## PA4369 LemA family protein in Pseudomonas aeruginosa [Q9HW33]

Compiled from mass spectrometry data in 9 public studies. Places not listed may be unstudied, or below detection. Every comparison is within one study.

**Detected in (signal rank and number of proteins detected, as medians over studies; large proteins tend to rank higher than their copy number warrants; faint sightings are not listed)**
* cultured cells	rank 1300 of 3100 (6 studies, 940 to 1600)
* cultured cells (Pseudomonas aeruginosa with Pseudomonas phage WCHPA-P1)	rank 1400 of 3400 (1 study)
* cultured cells (Pseudomonas aeruginosa with Pseudomonas phage phiKZ)	rank 1400 of 3000 (2 studies, 1000 to 1800)
* intracellular in epithelial cells (Pseudomonas aeruginosa with Homo sapiens)	rank 2700 of 4200 (1 study)

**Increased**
* 10 µM D3 vs DMSO, in Pseudomonas aeruginosa PAO1 cells: 1.6× (n=4)